**Bacteroides thetaiotaomicron Putative Type I restriction enzyme MjaXP specificity protein (BT_4540)**

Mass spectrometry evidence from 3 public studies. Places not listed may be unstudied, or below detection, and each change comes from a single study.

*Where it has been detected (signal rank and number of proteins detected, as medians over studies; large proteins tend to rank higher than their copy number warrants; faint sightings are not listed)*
• cultured cells (Bacteroides thetaiotaomicron with Agathobacter rectalis) [rank 960 of 2000 (1 study)]
• cultured cells [rank 1000 of 2000 (3 studies, 930 to 1200)]

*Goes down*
• whole cells of Bacteroides thetaiotaomicron VPI-5482 | rokA (glucokinase) deletion vs wild type | 1.7x (n=5)
• whole cells of Bacteroides thetaiotaomicron VPI-5482 | rokA deletion in ppGpp0 background vs ppGpp0 alone | 1.7x (n=6)